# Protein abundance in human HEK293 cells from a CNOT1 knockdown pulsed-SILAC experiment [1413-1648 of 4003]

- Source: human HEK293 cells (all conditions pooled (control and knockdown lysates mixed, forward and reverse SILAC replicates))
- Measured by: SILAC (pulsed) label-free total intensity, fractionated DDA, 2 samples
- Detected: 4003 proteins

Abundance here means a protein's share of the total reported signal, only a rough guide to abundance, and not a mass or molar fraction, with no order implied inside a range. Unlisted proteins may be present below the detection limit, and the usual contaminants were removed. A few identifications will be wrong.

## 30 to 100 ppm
Actin, alpha skeletal muscle (ACTA1/ACTC1/ACTG2/…); AP-1 complex subunit beta-1 (AP1B1); Acylamino-acid-releasing enzyme (APEH); ADP-ribosylation factor GTPase-activating protein 1 (ARFGAP1); ADP-ribosylation factor-like protein 3 (ARL3); Outer mitochondrial transmembrane helix translocase (ATAD1); Activating transcription factor 7-interacting protein 1 (ATF7IP); Aurora kinase A (AURKA); BPTF-associated chromatin complex component 1 (BACC1); Barrier-to-autointegration factor (BANF1); Ubiquitin carboxyl-terminal hydrolase BAP1 (BAP1); Apoptosis regulator BAX (BAX); Biliverdin reductase A (BLVRA); Ribosome biogenesis protein BRX1 homolog (BRIX1); Mitotic checkpoint protein BUB3 (BUB3); CD2 antigen cytoplasmic tail-binding protein 2 (CD2BP2); Parafibromin (CDC73); Centromere protein F (CENPF); Craniofacial development protein 1 (CFDP1).
Calcium homeostasis endoplasmic reticulum protein (CHERP); Chromatin target of PRMT1 protein (CHTOP); Cytoskeleton-associated protein 2 (CKAP2); COMM domain-containing protein 9 (COMMD9); Coatomer subunit beta' (COPB2); Ubiquinone biosynthesis protein COQ9, mitochondrial (COQ9); Cytochrome c oxidase copper chaperone (COX17); Cytokine receptor-like factor 3 (CRLF3); Casein kinase II subunit beta (CSNK2B); Cleavage stimulation factor subunit 2 (CSTF2); Cullin-4A (CUL4A); CYFIP-related Rac1 interactor B (CYRIB); ATP-dependent RNA helicase DDX19B (DDX19B); ATP-dependent RNA helicase DDX24 (DDX24); Spliceosome RNA helicase DDX39B (DDX39B); ATP-dependent RNA helicase DDX50 (DDX50); DNA fragmentation factor subunit alpha (DFFA); ATP-dependent RNA helicase DHX30 (DHX30); Disco-interacting protein 2 homolog B (DIP2B).
Exosome complex exonuclease RRP44 (DIS3); DnaJ homolog subfamily C member 12 (DNAJC12); 5-hydroxymethyl-dUMP N-hydrolase (DNPH1); Dihydropyrimidinase-related protein 3 (DPYSL3); Protein Dr1 (DR1); Endothelial differentiation-related factor 1 (EDF1); 116 kDa U5 small nuclear ribonucleoprotein component (EFTUD2); Eukaryotic translation initiation factor 1A, X-chromosomal (EIF1AX/EIF1AY); Translation initiation factor eIF2B subunit alpha (EIF2B1); Eukaryotic translation initiation factor 2 subunit 1 (EIF2S1); Eukaryotic translation initiation factor 4E transporter (EIF4ENIF1); Eukaryotic translation initiation factor 4 gamma 3 (EIF4G3); Eukaryotic translation initiation factor 6 (EIF6); ER membrane protein complex subunit 4 (EMC4); Epsin-1 (EPN1); Exosome complex component RRP46 (EXOSC5); Protein FAM98B (FAM98B); Fermitin family homolog 2 (FERMT2); Pre-mRNA 3'-end-processing factor FIP1 (FIP1L1).
Formin-binding protein 1-like (FNBP1L); Forkhead box protein K2 (FOXK2); Protein FRG1 (FRG1); Ferritin heavy chain (FTH1); Large ribosomal subunit protein mL64 (GADD45GIP1); Gem-associated protein 5 (GEMIN5); Gem-associated protein 6 (GEMIN6); Glia maturation factor beta (GMFB); Guanine nucleotide-binding protein G(I)/G(S)/G(O) subunit gamma-12 (GNG12); G-patch domain and KOW motifs-containing protein (GPKOW); GPN-loop GTPase 1 (GPN1); Glutathione reductase, mitochondrial (GSR); Very-long-chain (3R)-3-hydroxyacyl-CoA dehydratase 2 (HACD2); Hydroxyacylglutathione hydrolase, mitochondrial (HAGH); Protein HEXIM1 (HEXIM1); Hexokinase-2 (HK2); High mobility group protein HMG-I/HMG-Y (HMGA1); Protein Hook homolog 3 (HOOK3); Huntingtin-interacting protein K (HYPK).
Isoleucine--tRNA ligase, mitochondrial (IARS2); Insulin-like growth factor 2 mRNA-binding protein 3 (IGF2BP3); Inhibitor of nuclear factor kappa-B kinase-interacting protein (IKBIP); Isochorismatase domain-containing protein 2 (ISOC2); BTB/POZ domain-containing protein KCTD5 (KCTD5); Kinesin-like protein KIF21A (KIF21A); Kinesin light chain 2 (KLC2); Importin subunit alpha-3 (KPNA4); Glutathione S-transferase LANCL1 (LANCL1); LIM domain-containing protein 1 (LIMD1); Leucine-rich repeat flightless-interacting protein 2 (LRRFIP2); Acyl-protein thioesterase 1 (LYPLA1); Complex III assembly factor LYRM7 (LYRM7); Melanoma-associated antigen D2 (MAGED2); Protein mago nashi homolog 2 (MAGOHB/MAGOH); Ensconsin (MAP7); Mitogen-activated protein kinase 1 (MAPK1); MARCKS-related protein (MARCKSL1); DNA replication licensing factor MCM7 (MCM7).
Mediator of RNA polymerase II transcription subunit 1 (MED1); Mediator of RNA polymerase II transcription subunit 28 (MED28); Protein MEMO1 (MEMO1); Melanoma inhibitory activity protein 2 (MIA2); Mortality factor 4-like protein 1 (MORF4L1); Mannose-6-phosphate isomerase (MPI); Myelin protein zero-like protein 1 (MPZL1); Large ribosomal subunit protein bL17m (MRPL17); Large ribosomal subunit protein uL4m (MRPL4); Large ribosomal subunit protein mL46 (MRPL46); Large ribosomal subunit protein bL9m (MRPL9); Small ribosomal subunit protein uS12m (MRPS12); Large ribosomal subunit protein mL66 (MRPS18A); S-methyl-5'-thioadenosine phosphorylase (MTAP); Metaxin-1 (MTX1); MYG1 exonuclease (MYG1); Myosin regulatory light chain 12A (MYL12A/MYL12B); Condensin complex subunit 2 (NCAPH); NADH dehydrogenase [ubiquinone] 1 subunit C2 (NDUFC2/NDUFC2-KCTD14).
NADH dehydrogenase [ubiquinone] iron-sulfur protein 2, mitochondrial (NDUFS2); Nuclear transcription factor Y subunit beta (NFYB); Omega-amidase NIT2 (NIT2); NOP protein chaperone 1 (NOPCHAP1); Nuclear receptor 2C2-associated protein (NR2C2AP); NudC domain-containing protein 3 (NUDCD3); Nuclear pore complex protein Nup214 (NUP214); Nucleoporin NUP35 (NUP35); Nucleoporin p58/p45 (NUP58); Nuclear pore complex protein Nup98-Nup96 (NUP98); Osteoclast-stimulating factor 1 (OSTF1); Protein kinase C and casein kinase substrate in neurons protein 2 (PACSIN2); Polyadenylate-binding protein-interacting protein 2 (PAIP2); Serine/threonine-protein kinase PAK 4 (PAK4); Poly(A) polymerase alpha (PAPOLA); Programmed cell death protein 2-like (PDCD2L); Pyruvate dehydrogenase E1 component subunit alpha, somatic form, mitochondrial (PDHA1); PDZ and LIM domain protein 3 (PDLIM3); p53 and DNA damage-regulated protein 1 (PDRG1).
Peroxisomal membrane protein PEX14 (PEX14); Prefoldin subunit 4 (PFDN4); 6-phosphogluconolactonase (PGLS); Phosphoglucomutase-1 (PGM1); Phosphorylated adapter RNA export protein (PHAX); Phosphatidylinositol 4-kinase beta (PI4KB); Peptidyl-prolyl cis-trans isomerase NIMA-interacting 4 (PIN4); Pyridoxal phosphate homeostasis protein (PLPBP); Xaa-Arg dipeptidase (PM20D2); Polyamine-modulated factor 1 (PMF1); Mitochondrial-processing peptidase subunit alpha (PMPCA); DNA polymerase delta subunit 3 (POLD3); DNA-directed RNA polymerase II subunit RPB4 (POLR2D); DNA-directed RNA polymerase III subunit RPC4 (POLR3D); DNA-directed RNA polymerase III subunit RPC5 (POLR3E); Protein phosphatase 3 catalytic subunit alpha (PPP3CA); Palmitoyl-protein thioesterase 1 (PPT1); Interferon-inducible double-stranded RNA-dependent protein kinase activator A (PRKRA); Ribose-phosphate pyrophosphokinase 1 (PRPS1/PRPS1L1).
Proteasome subunit beta type-4 (PSMB4); Parathymosin (PTMS); Pyrroline-5-carboxylate reductase 2 (PYCR2); Transcriptional regulator QRICH1 (QRICH1); Rab3 GTPase-activating protein catalytic subunit (RAB3GAP1); Guanine nucleotide exchange factor MSS4 (RABIF); Ras-related C3 botulinum toxin substrate 1 (RAC1/RAC2); mRNA export factor RAE1 (RAE1); Regulator of G-protein signaling 10 (RGS10); E3 ubiquitin-protein ligase BRE1B (RNF40); Aminopeptidase B (RNPEP); Ribulose-phosphate 3-epimerase (RPE); Ribosomal protein eL42-like (RPL36AL); Small ribosomal subunit protein eS24 (RPS24); Small ribosomal subunit protein eS7 (RPS7); Histone deacetylase complex subunit SAP18 (SAP18); Protein SDA1 homolog (SDAD1); Protein SEC13 homolog (SEC13); SEC23-interacting protein (SEC23IP).
Methanethiol oxidase (SELENBP1); Selenide, water dikinase 1 (SEPHS1); Small EDRK-rich factor 2 (SERF2); Splicing factor 1 (SF1); Splicing factor 3B subunit 6 (SF3B6); Splicing factor, suppressor of white-apricot homolog (SFSWAP); Adapter SH3BGRL (SH3BGRL); SH3 domain-binding glutamic acid-rich-like protein 3 (SH3BGRL3); Shootin-1 (SHTN1); SLAIN motif-containing protein 2 (SLAIN2); SAFB-like transcription modulator (SLTM); Stromal membrane-associated protein 1 (SMAP1); Nonsense-mediated mRNA decay factor SMG9 (SMG9); U5 small nuclear ribonucleoprotein 200 kDa helicase (SNRNP200); Small nuclear ribonucleoprotein E (SNRPE); Msx2-interacting protein (SPEN); Sorcin (SRI); Signal recognition particle subunit SRP68 (SRP68); Microtubule nucleation factor SSNA1 (SSNA1).
Syntaxin-4 (STX4); Syntaxin-8 (STX8); SURP and G-patch domain-containing protein 1 (SUGP1); Surfeit locus protein 2 (SURF2); Sushi domain-containing protein 5 (SUSD5); Pre-mRNA-splicing factor SYF2 (SYF2); Synaptogyrin-2 (SYNGR2); Synaptojanin-2-binding protein (SYNJ2BP); SUZ RNA-binding domain-containing (SZRD1); Transcription initiation factor TFIID subunit 10 (TAF10); Protein TANC1 (TANC1); Transcription factor AP-4 (TFAP4); THO complex subunit 3 (THOC3); Mitochondrial import inner membrane translocase subunit Tim8 A (TIMM8A); Mitochondrial import inner membrane translocase subunit Tim9 (TIMM9); TIMELESS-interacting protein (TIPIN); Transducin-like enhancer protein 1 (TLE1); Transmembrane protein 205 (TMEM205); Transmembrane protein 65 (TMEM65).
Mitochondrial import receptor subunit TOM22 homolog (TOMM22); Torsin-1A-interacting protein 2 (TOR1AIP2); TP53-binding protein 1 (TP53BP1); Translationally-controlled tumor protein (TPT1); Transformer-2 protein homolog beta (TRA2B); tRNA methyltransferase 10 homolog C (TRMT10C); Pre-rRNA-processing protein TSR1 homolog (TSR1); Ubiquitin-like modifier-activating enzyme 5 (UBA5); Ubiquitin-conjugating enzyme E2 D3 (UBE2D3); Ubiquitin-conjugating enzyme E2 G2 (UBE2G2); E3 ubiquitin-protein ligase UBR4 (UBR4); UBX domain-containing protein 4 (UBXN4); E3 ubiquitin-protein ligase UHRF1 (UHRF1); Protein unc-45 homolog A (UNC45A); Regulator of nonsense transcripts 3B (UPF3B); Cytochrome b-c1 complex subunit 8 (UQCRQ); Vacuolar protein sorting-associated protein 29 (VPS29); WD repeat-containing protein 18 (WDR18); ATPase WRNIP1 (WRNIP1).
Transcriptional coactivator YAP1 (YAP1); YTH domain-containing family protein 1 (YTHDF1); Zinc finger and BTB domain-containing protein 10 (ZBTB10); Zinc finger and BTB domain-containing protein 21 (ZBTB21); Zinc finger matrin-type protein 2 (ZMAT2); Zinc finger protein 703 (ZNF703); Zinc finger protein 768 (ZNF768); Zinc finger protein 830 (ZNF830).